## Oryza sativa Os07g0577700, Succinate--CoA ligase [ADP-forming] subunit alpha, mitochondrial [Q6ZL94]

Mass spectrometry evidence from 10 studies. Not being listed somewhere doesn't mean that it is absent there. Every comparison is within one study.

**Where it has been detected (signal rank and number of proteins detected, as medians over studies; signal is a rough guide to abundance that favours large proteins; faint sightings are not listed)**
  leaf [no. 310 of 6200 (7 studies, 230 to 1600)]
  seedling [no. 280 of 4200 (1 study)]
  shoot [no. 300 of 4300 (1 study)]
  shoot (Oryza sativa with Rhizoctonia solani) [no. 300 of 4300 (1 study)]
  leaf (Oryza sativa with Magnaporthe oryzae) [no. 220 of 2300 (1 study)]
  cultured cells [no. 210 of 1900 (1 study)]
  seed [no. 650 of 6000 (1 study)]

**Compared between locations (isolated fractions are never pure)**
  seed vs leaf, in Oryza sativa: 1.8× lower (n=3)